A8K651 (cDNA FLJ75700, highly similar to Homo sapiens complement component 1, q subcomponent binding protein (C1QBP), nuclear gene encoding mitochondrial protein, mRNA) in Homo sapiens

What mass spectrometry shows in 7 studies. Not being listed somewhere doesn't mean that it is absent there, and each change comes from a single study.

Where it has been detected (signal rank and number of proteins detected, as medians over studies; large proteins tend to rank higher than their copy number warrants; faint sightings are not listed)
- hTERT-BJ-5ta fibroblasts	no. 430 of 2300 (1 study)
- vagina (microbial community with Homo sapiens)	no. 340 of 520 (1 study)
- gingival fibroblasts (Homo sapiens with Human alphaherpesvirus 1)	no. 1500 of 5200 (1 study)
- coronary artery smooth muscle cells	no. 1300 of 3700 (2 studies, 720 to 1900)
- liver microtissues	no. 830 of 1300 (1 study)

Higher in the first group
- HSV-1 infection 36 h vs 0 h, in human gingival fibroblasts cultured in vitro: 1.8x (n=3)
- HSV-1 infection 48 h vs 0 h, in human gingival fibroblasts cultured in vitro: 1.9x (n=3)
- HSV-1 infection 72 h vs 0 h, in human gingival fibroblasts cultured in vitro: 1.9x (n=3)
- interferon gamma (M1 polarisation) vs M-CSF-only control, in surface proteins of human monocyte-derived macrophages differentiated in culture from CD14+ blood monocytes: 1.6x (n=2)